Title: Yif1b, Protein YIF1B, Mus musculus

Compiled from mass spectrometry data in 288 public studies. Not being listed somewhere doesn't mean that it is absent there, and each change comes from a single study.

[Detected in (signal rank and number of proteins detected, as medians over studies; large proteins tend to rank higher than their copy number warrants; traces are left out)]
tibialis anterior muscle  rank 550 of 3000 (1 study)
cancer-associated fibroblasts  rank 1000 of 5500 (1 study)
subcutaneous adipose tissue  rank 1500 of 8700 (1 study)
peritoneal macrophages  rank 1600 of 6800 (1 study)
cultured microglia  rank 1600 of 7000 (1 study)
GT1-7 cells  rank 1200 of 3700 (1 study)
splenic red pulp macrophages  rank 1600 of 6400 (1 study)
cardiac outflow tract  rank 1600 of 6200 (1 study)
spinal cord stem cell cultures  rank 1900 of 7700 (1 study)
mini-oocytes  rank 1700 of 6000 (1 study)
skeletal muscle fibers  rank 1000 of 1800 (1 study)
full-grown oocytes  rank 1600 of 4200 (1 study)
primary neurons  rank 2400 of 9200 (1 study)
hippocampal CA pyramidal cell layer  rank 1600 of 3800 (1 study)
visceral adipose tissue  rank 2100 of 6300 (2 studies, 1700 to 2400)
CGR8 cells  rank 2000 of 6000 (1 study)
calvarial osteoblasts  rank 1800 of 4800 (1 study)
prostate  rank 1500 of 3100 (2 studies, 1300 to 1600)
dentate gyrus granule cell layer  rank 1600 of 3700 (1 study)
hematopoietic progenitor cells  rank 2200 of 6600 (1 study)
embryonic fibroblasts  rank 2200 of 6400 (16 studies, middle half 1600 to 2500)
nucleus pulposus  rank 1800 of 4300 (1 study)
pancreas  rank 2400 of 7400 (2 studies, 2200 to 2700)
MEF cells  rank 2100 of 5100 (1 study)
Ba/F3 cells  rank 2000 of 4900 (1 study)
pancreatic islets  rank 2700 of 8400 (3 studies, 2300 to 3100)
lymph node fibroblastic reticular cells  rank 1600 of 2800 (1 study)
mixed forebrain culture  rank 1700 of 3300 (1 study)
cortical neurons  rank 2300 of 5800 (4 studies, 1500 to 3100)
retina  rank 2300 of 5800 (7 studies, 700 to 3100)
neural stem cells  rank 2600 of 6500 (2 studies, 2400 to 2800)
cerebellum  rank 2600 of 6500 (4 studies, 1600 to 4200)
embryonic stem cells  rank 2400 of 5500 (18 studies, middle half 2100 to 3200)
brain endothelial cells  rank 2800 of 7200 (1 study)
lung  rank 3000 of 7900 (7 studies, 2300 to 4300)
bone marrow monocytes  rank 2200 of 4100 (1 study)
testis  rank 2900 of 7200 (5 studies, 910 to 3500)
cortex  rank 2800 of 6700 (1 study)
gonadal white adipocytes  rank 3100 of 7600 (1 study)
gastrocnemius muscle  rank 2400 of 4700 (2 studies, 1900 to 2900)
round spermatids  rank 2800 of 6100 (2 studies, 2600 to 2900)
Paneth cells (Mus musculus with Salmonella enterica)  rank 2400 of 4600 (1 study)
immortalized bone marrow-derived macrophages  rank 2700 of 5700 (2 studies, 2400 to 3000)
bone marrow-derived macrophages  rank 2900 of 6200 (8 studies, middle half 2500 to 3900)
natural killer cells  rank 2500 of 4600 (2 studies, 1800 to 3100)
head  rank 2800 of 5800 (1 study)
thymus  rank 3300 of 7900 (2 studies, 3300 to 3400)
brown adipose tissue  rank 2900 of 6000 (4 studies, 2400 to 4100)
MIN6 cells  rank 3400 of 8300 (1 study)
pericytes  rank 2700 of 5000 (1 study)
primary myoblasts  rank 2700 of 5000 (2 studies, 2400 to 3000)
Paneth cells  rank 2600 of 4600 (1 study)
paw skin  rank 3200 of 6900 (2 studies, 2500 to 4000)
thoracic aorta  rank 3400 of 7900 (1 study)
Th17 cells  rank 3000 of 6000 (1 study)
skeletal muscle  rank 3000 of 5600 (4 studies, 1500 to 3500)
quadriceps muscle  rank 2700 of 4700 (2 studies, 2500 to 2900)
soleus muscle  rank 2800 of 5100 (2 studies, 2200 to 3400)
heart left ventricle  rank 2400 of 3700 (2 studies, 1500 to 3300)
NCU10K cells  rank 2400 of 3600 (1 study)
alveolar macrophages  rank 2500 of 4000 (1 study)
glomeruli  rank 3900 of 9700 (1 study)
adipose tissue  rank 3200 of 6500 (1 study)
mIMCD3 cells  rank 3000 of 5400 (1 study)
spinal cord macrophages  rank 3700 of 8400 (1 study)
left atrium  rank 2900 of 5300 (2 studies, 2300 to 3600)
small cell lung cancer cells  rank 3100 of 5700 (1 study)
sciatic nerve  rank 3400 of 7100 (2 studies, 2200 to 4700)
kidney  rank 3300 of 6600 (8 studies, middle half 2800 to 3600)
microglia  rank 3400 of 7000 (5 studies, 1700 to 4800)
spermatocytes  rank 3400 of 7000 (1 study)
gastruloids  rank 2900 of 5000 (1 study)
left ventricle  rank 2900 of 4900 (4 studies, 2000 to 3300)
embryo  rank 3100 of 5400 (2 studies, 2700 to 3400)
ovary  rank 3500 of 6900 (2 studies, 3300 to 3700)
T-cell blasts  rank 2700 of 4100 (1 study)
bone marrow  rank 3400 of 6200 (1 study)
NIH-3T3 cells  rank 3100 of 5300 (4 studies, 2900 to 3500)
γδT17 cells  rank 3300 of 6100 (1 study)
RAW264.7 cells  rank 3100 of 5300 (3 studies, 2400 to 3400)
hippocampus  rank 3500 of 6600 (9 studies, middle half 2700 to 3900)
Neuro-2a cells  rank 3600 of 6900 (3 studies, 1200 to 4300)
spinal cord neural stem cells  rank 3100 of 5400 (1 study)
BMA3.1A7 cells  rank 3200 of 5500 (1 study)
brain  rank 3600 of 7200 (14 studies, middle half 3300 to 4600)
kidney tubules  rank 3300 of 6100 (2 studies, 3200 to 3500)
B16-F10 cells  rank 3700 of 7400 (1 study)
Hepa 1-6 cells  rank 3400 of 6100 (2 studies, 2500 to 4200)
heart  rank 3100 of 5200 (4 studies, 2900 to 3200)
BV-2 cells  rank 3400 of 6200 (3 studies, 2600 to 4100)
Hoxb8 progenitor cells  rank 3000 of 4800 (1 study)
hippocampal neurons  rank 3800 of 7300 (2 studies, 2500 to 5100)
bEnd.3 cells  rank 3200 of 5300 (2 studies)
IMG microglial cells  rank 3900 of 7700 (2 studies, 3700 to 4100)
liver  rank 3400 of 5900 (31 studies, middle half 2800 to 3900)
muscle stem cells  rank 3400 of 5900 (2 studies, 2900 to 4000)
gonadal adipose tissue  rank 3600 of 6400 (1 study)
hypothalamus  rank 3700 of 6700 (4 studies, 3200 to 4700)
right atrium  rank 3400 of 5500 (1 study)
preosteoclasts  rank 3400 of 5600 (1 study)
MutuDC cells  rank 3700 of 6400 (1 study)
spermatogonia  rank 3900 of 7300 (1 study)
dentate gyrus  rank 3100 of 4700 (1 study)
spleen  rank 4000 of 7800 (4 studies, 3400 to 4900)
right ventricle  rank 3200 of 4900 (3 studies, 2400 to 3400)
cytotoxic T cells  rank 3800 of 6600 (5 studies, 3200 to 4200)
epididymal white adipose tissue  rank 3800 of 6700 (2 studies, 3100 to 4600)
liver-recruited macrophages  rank 3200 of 4600 (1 study)
T cells  rank 4100 of 7400 (1 study)
CD4+ T cells  rank 3900 of 6700 (4 studies, 2900 to 4800)
kidney glomerulus  rank 4500 of 8800 (1 study)
J774A.1 cells  rank 3700 of 5900 (1 study)
embryonic cerebral cortex  rank 3800 of 6200 (2 studies, 3600 to 4000)
striatum  rank 3700 of 5700 (3 studies, 3100 to 4300)
CD8+ T cells  rank 4000 of 6800 (10 studies, middle half 3500 to 4100)
subcutaneous white adipose tissue  rank 3800 of 6100 (3 studies, 2700 to 5300)
C2C12 cells  rank 4200 of 7200 (1 study)
cardiomyocytes  rank 3700 of 5500 (1 study)
LM3 cells  rank 3800 of 5800 (1 study)
pancreatic cancer cells  rank 4200 of 7100 (1 study)
pluripotent stem cells  rank 4200 of 7000 (1 study)
tenocytes  rank 3900 of 6200 (1 study)
hepatoma cells  rank 4600 of 8600 (1 study)
fibroblasts  rank 4500 of 7900 (1 study)
glomerulus  rank 4000 of 6300 (3 studies, 2900 to 4600)
stomach  rank 4400 of 7700 (3 studies, 3800 to 5100)
prefrontal cortex  rank 4000 of 6200 (1 study)
hepatocytes  rank 4300 of 7100 (2 studies, 3400 to 5200)
B cells  rank 4000 of 6000 (1 study)
cerebral cortex  rank 4300 of 7000 (5 studies, 2700 to 5000)
spinal cord  rank 4300 of 6900 (1 study)
somites  rank 4500 of 7500 (1 study)
activated B cells  rank 4600 of 7800 (2 studies, 4200 to 5100)
blood progenitor cells  rank 4800 of 8300 (1 study)
dorsal root ganglion  rank 5100 of 8800 (2 studies, 5000 to 5200)
bone marrow inflammatory monocytes  rank 4400 of 6700 (1 study)
Th2 cells  rank 4700 of 7100 (1 study)
intestine  rank 5200 of 8000 (1 study)
colon  rank 5500 of 8800 (3 studies, 3900 to 6400)
posterior presomitic mesoderm  rank 5000 of 7400 (1 study)
large intestine  rank 5100 of 7300 (1 study)
anterior presomitic mesoderm  rank 5200 of 7500 (1 study)
thalamus  rank 6000 of 8800 (1 study)

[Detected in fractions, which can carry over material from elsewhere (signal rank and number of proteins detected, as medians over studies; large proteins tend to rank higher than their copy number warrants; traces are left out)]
embryonic fibroblasts, membranes  rank 880 of 3700 (1 study)
bone marrow, membranes  rank 1500 of 8500 (1 study)
embryonic stem cells, nucleus  rank 1700 of 6700 (1 study)

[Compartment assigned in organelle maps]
endoplasmic reticulum-golgi intermediate compartment and cis-golgi  cortical neurons

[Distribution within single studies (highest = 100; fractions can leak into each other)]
cultured microglia 100, microglia 93, BV-2 cells 49
lung 100, brain 85, spleen 75, bone marrow 67, down to heart 30
paw skin 100, dorsal root ganglion 31, dorsal spinal cord 29, sciatic nerve 21
fractions of neural stem cells: whole 100, nucleus 75, cytosol 43
fractions of 4T1 cells: 2800 g pellet 100, blebbisomes 50, motile vesicles 35, large extracellular vesicles 34, down to small extracellular vesicles 16

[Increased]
anti-CD40 + IL-4 (40 h) vs naive [B cells purified from lymph nodes of adult C57BL/6 mice]: 1.6× (n=3)
anti-IgM + IL-4 (40 h) vs naive [B cells purified from lymph nodes of adult C57BL/6 mice]: 1.6× (n=3)
methyl beta-cyclodextrin (24 h) vs vehicle [membrane fraction of bone marrow cells from INR leukemic mice cultured ex vivo]: 1.7× (n=3)
CD3/CD28 activation for 24 h vs non-stimulated, empty vector [primary CD4+ T cells from mice transduced with an empty vector]: 1.6× (n=4)
CD3/CD28 activation for 48 h vs non-stimulated, empty vector [primary CD4+ T cells from mice transduced with an empty vector]: 1.7× (n=4)
CRM12 C. rodentium-attached cells (6 dpi) vs uninfected [EpCAM+ colonic epithelial cells sorted from distal colon of C57BL/6 mice]: 1.5× (n=3)
CYLD-deficient vs wild-type, day 3 of reprogramming [mouse embryonic fibroblasts and early iPSC colonies during reprogramming with Yamanaka factors]: 1.7× (n=3)
bleomycin vs saline, in Vcan heterozygous mice [lung tissue of mice]: 1.8× (n=3)
IL-4 and IL-33 vs untreated [cultured primary mouse mast cells]: 1.9× (n=4)
IgE, IL-4 and IL-33 vs untreated [cultured primary mouse mast cells]: 2.9× (n=4)
Ndufs4 knockout vs non-targeting control [allograft tumors of mouse melanoma cells grown in C57BL/6 mice]: 1.4× (n=4)
ERK inhibitor (24 h) vs DMSO [primary myoblasts isolated from mouse gastrocnemius muscle and expanded in culture]: 1.6× (n=3)
chronic hypoxia vs standard chow diet (normoxia) [right ventricle of adult mice]: 2.2× (n=4)

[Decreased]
day 3 vs day 0 of reprogramming, wild-type [mouse embryonic fibroblasts and early iPSC colonies during reprogramming with Yamanaka factors]: 2.6× (n=3)
day 3 vs day 0 of reprogramming, CYLD-deficient [mouse embryonic fibroblasts and early iPSC colonies during reprogramming with Yamanaka factors]: 1.7× (n=3)
differentiated enterocyte-like state (Wnt inhibition with IWP-2) vs crypt-like state (Wnt stimulation with CHIR99021) [mini-gut organoids grown from mouse Lgr5+ intestinal stem cells in Matrigel]: 1.8× (n=3)
differentiated (Wnt inhibition, IWP-2) vs crypt-like (Wnt stimulation, CHIR99021) [mini-gut organoids grown in Matrigel from mouse Lgr5+ intestinal stem cells]: 1.9× (n=3)
ischemia-reperfusion injury vs sham, both on methionine-deprived diet [kidney of male mice]: 1.6× (n=3)
ethanol vs untreated, in wild-type cells [mouse kidney medullary (KM) cells]: quantified only in WT untreated (n=3)
Slc6a6 (TauT) knockout vs wild type [Lin-negative leukemia stem cells sorted from spleens of leukemic mice]: 2.4× (n=5)
postnatal day 5 vs day 2 [oocytes isolated from mouse ovaries]: 1.6× (n=6)

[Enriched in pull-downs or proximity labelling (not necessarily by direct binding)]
PSD-targeted TurboID vs no TurboID [streptavidin pull-downs from somatosensory cortex of Tlx3-Cre mice (layer 5 IT neurons)]: 2× (n=2)

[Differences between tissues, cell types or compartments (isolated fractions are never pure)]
MoVes vs small EVs [extracellular vesicles from mouse 4T1 breast cancer cells]: 2.5× higher (n=3)
brain capillary fraction vs whole brain lysate [Mus musculus]: 2.3× higher (n=4)
nucleus vs cytosol [mouse neural stem cells]: 1.7× higher (n=4)

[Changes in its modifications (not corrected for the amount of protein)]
T12 phosphorylation (Q9CX30): HBSS starvation (1 h) vs fed DMEM, in ULK1-re-expressing cells [ULK1/ULK2 double knockout mouse embryonic fibroblasts]: 2.1× lower (n=5)
T12 phosphorylation (Q9CX30): etoposide (0.5 µM, 4 h) vs untreated [mouse embryonic stem cells grown in SILAC medium]: 3.6× lower (n=2)